# Danio rerio grk1a G protein-coupled receptor kinase

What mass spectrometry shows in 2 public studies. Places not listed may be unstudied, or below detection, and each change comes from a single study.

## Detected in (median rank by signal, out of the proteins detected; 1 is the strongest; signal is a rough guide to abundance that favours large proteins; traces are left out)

eye	no. 230 of 1700 (2 studies, 150 to 310)

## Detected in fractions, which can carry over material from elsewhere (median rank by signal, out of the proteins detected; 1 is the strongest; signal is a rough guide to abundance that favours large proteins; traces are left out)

retina photoreceptors, outer segments	no. 20 of 1000 (1 study)

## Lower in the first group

whole eyes of adult zebrafish; bbs1 knockout vs wild type: 1.9× (n=4)